**Nagk N-acetyl-D-glucosamine kinase, Mus musculus [Q9QZ08] (entries 1 to 161 of 322)**

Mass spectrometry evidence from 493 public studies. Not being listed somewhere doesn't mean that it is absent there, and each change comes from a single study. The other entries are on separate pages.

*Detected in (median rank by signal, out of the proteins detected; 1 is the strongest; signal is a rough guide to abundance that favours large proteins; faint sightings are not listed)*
visceral adipose tissue | #580 of 6300 (2 studies, 450 to 700)
sperm | #540 of 4200 (3 studies, 430 to 760)
splenic red pulp macrophages | #750 of 6400 (1 study)
peritoneal macrophages | #780 of 6800 (1 study)
midbrain | #680 of 5100 (1 study)
subcutaneous adipose tissue | #780 of 6200 (2 studies, 590 to 980)
alveolar macrophages | #660 of 4000 (1 study)
3T3-L1 adipocytes | #630 of 3000 (1 study)
tear fluid | #430 of 1300 (2 studies, 260 to 590)
peritoneal mast cells | #900 of 4700 (1 study)
gonadal white adipocytes | #1200 of 7600 (1 study)
macrophages | #1000 of 5500 (2 studies, 890 to 1200)
round spermatids | #1100 of 6100 (2 studies, 1000 to 1200)
bone marrow-derived macrophages | #940 of 4300 (12 studies, middle half 850 to 1500)
Hoxb8-derived macrophages | #940 of 4300 (1 study)
cultured microglia | #1200 of 7000 (1 study)
preosteoclasts | #1100 of 5600 (1 study)
pancreatic islets | #1200 of 5900 (5 studies, 970 to 1800)
nucleus pulposus | #1000 of 4300 (1 study)
mini-oocytes | #1200 of 6000 (1 study)
gonadal adipose tissue | #1200 of 6400 (1 study)
testis | #1200 of 5500 (8 studies, middle half 810 to 1800)
C2C12 cells | #1300 of 6100 (2 studies, 920 to 1700)
large intestine | #1500 of 7300 (1 study)
epididymal white adipose tissue | #1200 of 4800 (5 studies, 1100 to 2400)
reprogrammed hepatocytes | #1100 of 3800 (1 study)
mast cells | #1500 of 6600 (1 study)
subcutaneous white adipose tissue | #1400 of 6100 (3 studies, 1200 to 1600)
nucleus accumbens | #1400 of 5400 (1 study)
thoracic aorta | #1700 of 7900 (1 study)
liver sinusoidal endothelial cells | #1600 of 6500 (1 study)
bone marrow-derived macrophages (Mus musculus with Mycobacterium avium) | #900 of 2100 (1 study)
hypothalamus | #1500 of 6000 (7 studies, 940 to 2500)
kidney glomerulus | #1900 of 8800 (1 study)
RAW264.7 cells | #1400 of 5100 (4 studies, 1200 to 1700)
pericytes | #1500 of 5000 (1 study)
spinal cord | #1500 of 5400 (2 studies, 1400 to 1700)
spinal cord macrophages | #1900 of 8400 (1 study)
alveolar type 2 cells | #1300 of 3700 (1 study)
stomach | #1900 of 7700 (3 studies, 380 to 2400)
microglia | #1600 of 5600 (10 studies, middle half 1500 to 1900)
inhibitory forebrain neurons | #1300 of 3800 (1 study)
small intestine epithelium | #1500 of 4900 (1 study)
hippocampal neurons | #1900 of 7300 (2 studies, 1800 to 1900)
adipose tissue | #1800 of 6500 (1 study)
peripheral nerve | #1200 of 2900 (1 study)
left ventricle | #1600 of 4800 (5 studies, 1300 to 2100)
calvarial osteoblasts | #1600 of 4800 (1 study)
jejunum | #2000 of 7600 (2 studies, 1900 to 2100)
right ventricle | #1600 of 4900 (3 studies, 1500 to 1900)
neuroblastoma tumor | #2100 of 8200 (2 studies, 1500 to 2800)
spleen | #1900 of 6600 (11 studies, middle half 1500 to 2300)
liver endothelial cells | #1500 of 4100 (1 study)
dentate gyrus | #1600 of 4700 (1 study)
intestine | #2100 of 7600 (3 studies, 1200 to 2900)
sciatic nerve | #1900 of 6400 (5 studies, 970 to 2300)
kidney (Mus musculus with Mouse kidney parvovirus) | #1100 of 2100 (1 study)
primary neurons | #2400 of 9200 (1 study)
bEnd.3 cells | #1800 of 5300 (2 studies, 1500 to 2100)
soleus muscle | #1700 of 4500 (6 studies, 1500 to 2600)
glomeruli | #2500 of 9700 (1 study)
colon (Mus musculus with Citrobacter rodentium) | #1700 of 4700 (1 study)
NIH-3T3 cells | #1700 of 4900 (3 studies, 1500 to 3200)
bone marrow | #2200 of 7600 (2 studies, 1300 to 3100)
Paneth cells (Mus musculus with Salmonella enterica) | #1700 of 4600 (1 study)
BMA3.1A7 cells | #1900 of 5500 (1 study)
peritoneal exudate cells | #1800 of 4700 (1 study)
distal colon | #2000 of 6000 (1 study)
Paneth cells | #1700 of 4600 (1 study)
hepatocytes | #2200 of 7600 (3 studies, 2000 to 3400)
GT1-7 cells | #1600 of 3700 (1 study)
skin | #1400 of 2700 (3 studies, 1300 to 2700)
small intestine | #2000 of 6000 (2 studies, 1700 to 2300)
olfactory bulb | #1600 of 3600 (1 study)
BV-2 cells | #1700 of 4300 (4 studies, 1100 to 4100)
fibroblasts | #2400 of 7900 (1 study)
colon | #1900 of 4800 (7 studies, 900 to 2200)
glomerulus | #1800 of 4200 (3 studies, 1200 to 2900)
cortex | #1800 of 4200 (3 studies, 1200 to 2200)
rectus femoris muscle | #1400 of 2700 (1 study)
heart left ventricle | #1900 of 5000 (3 studies, 1900 to 2700)
MIN6 cells | #2100 of 5600 (2 studies, 1700 to 2400)
AML cells | #2100 of 5600 (1 study)
immortalized bone marrow-derived macrophages | #1900 of 4800 (4 studies, 1300 to 3200)
type II pneumocytes | #1100 of 1600 (1 study)
skin fibroblasts | #2000 of 5400 (1 study)
bone marrow-derived dendritic cells | #1500 of 2900 (2 studies, 1300 to 1600)
lung | #2200 of 6300 (15 studies, middle half 1600 to 2400)
J774A.1 cells | #2200 of 5900 (1 study)
B16 cells | #2100 of 5600 (1 study)
saliva | #1500 of 2700 (1 study)
right atrium | #2100 of 5500 (2 studies, 1700 to 2500)
heart | #1900 of 4500 (20 studies, middle half 1500 to 2200)
proximal colon | #2200 of 5900 (1 study)
cortical neurons | #2100 of 5200 (8 studies, middle half 1600 to 2500)
hepatoma cells | #2700 of 8600 (1 study)
spermatocytes | #2400 of 7000 (1 study)
kidney tubules | #2200 of 6100 (2 studies, 2000 to 2500)
lens fiber cells | #1400 of 2300 (1 study)
cerebral cortex | #2300 of 6500 (10 studies, middle half 2000 to 2900)
thalamus | #2800 of 8800 (1 study)
IMG microglial cells | #2600 of 7700 (2 studies, 2400 to 2800)
cultured hippocampal neurons | #2000 of 4400 (1 study)
cerebrospinal fluid | #1300 of 1800 (1 study)
tenocytes | #2300 of 6200 (1 study)
AML12 cells | #1900 of 4100 (3 studies, 1800 to 2600)
kidney | #2200 of 5700 (19 studies, middle half 1500 to 2500)
podocytes | #2200 of 5500 (2 studies, 2100 to 2200)
heart infarct border zone | #1600 of 2900 (1 study)
oocytes | #2100 of 4700 (2 studies, 1600 to 2500)
cortical thymic epithelial cells | #1600 of 2900 (1 study)
bone marrow-derived dendritic cells (Mus musculus with Murine coronavirus) | #1500 of 2600 (1 study)
liver-recruited macrophages | #2000 of 4600 (1 study)
hippocampus | #2100 of 4800 (28 studies, middle half 1900 to 2600)
paw skin | #2500 of 6900 (2 studies, 2300 to 2700)
left atrium | #2200 of 5300 (2 studies, 1800 to 2600)
cortical cultures (Mus musculus with Human alphaherpesvirus 1) | #2000 of 4100 (1 study)
ileum | #2400 of 6100 (1 study)
lineage-negative bone marrow cells | #1900 of 4000 (1 study)
thymus | #2800 of 7900 (2 studies, 2400 to 3100)
brainstem | #2200 of 5000 (2 studies, 2100 to 2300)
brain | #2400 of 5800 (34 studies, middle half 2100 to 2800)
astrocytes | #2600 of 6800 (2 studies, 2500 to 2700)
striatum | #2300 of 5400 (6 studies, 610 to 3300)
aorta | #2100 of 4400 (3 studies, 1900 to 2200)
γδT17 cells | #2500 of 6100 (1 study)
cortical cultures | #2100 of 4200 (1 study)
natural killer cells | #2200 of 4600 (1 study)
lymph node fibroblastic reticular cells | #1700 of 2800 (1 study)
lung neutrophils | #2100 of 4000 (2 studies, 1700 to 2500)
liver | #2400 of 5300 (64 studies, middle half 2000 to 2800)
submandibular gland | #2100 of 3900 (1 study)
lung tumor | #2400 of 5000 (2 studies, 2200 to 2500)
osteoclasts | #2000 of 3400 (1 study)
frontal cortex | #2200 of 4200 (1 study)
retina | #2500 of 5400 (6 studies, 1300 to 3900)
dorsal root ganglion | #3000 of 7900 (3 studies, 2700 to 3000)
pancreas | #2900 of 7400 (2 studies, 2800 to 3100)
C2C12 myotubes | #2100 of 3800 (3 studies, 2000 to 4400)
MutuDC cells | #2800 of 6400 (1 study)
brown adipose tissue | #2600 of 5600 (6 studies, 1900 to 3000)
MH22a cells | #2700 of 6300 (1 study)
cecum | #2200 of 4200 (1 study)
ovary | #2900 of 6900 (2 studies, 2600 to 3200)
sublingual gland | #2200 of 3900 (1 study)
mIMCD3 cells | #2600 of 5400 (1 study)
Neuro-2a cells | #3000 of 6900 (3 studies, 2300 to 4300)
spermatogonia | #3100 of 7300 (1 study)
blood basophils | #2200 of 3700 (1 study)
morula | #2400 of 4300 (2 studies, 1200 to 3600)
Hepa 1-6 cells | #3200 of 7800 (1 study)
dentate gyrus granule cell layer | #2300 of 3700 (1 study)
prefrontal cortex | #2800 of 5600 (4 studies, 2500 to 3300)
blastocyst | #2500 of 4400 (3 studies, 1400 to 2900)
hippocampal CA pyramidal cell layer | #2300 of 3800 (1 study)
forebrain excitatory neurons | #2600 of 4700 (1 study)
mixed forebrain culture | #2200 of 3300 (1 study)
bone marrow inflammatory monocytes | #3100 of 6700 (1 study)
N9 microglia | #3000 of 6300 (1 study)
muscle stem cells | #3000 of 5900 (2 studies)
ML-1 cells | #3300 of 7000 (1 study)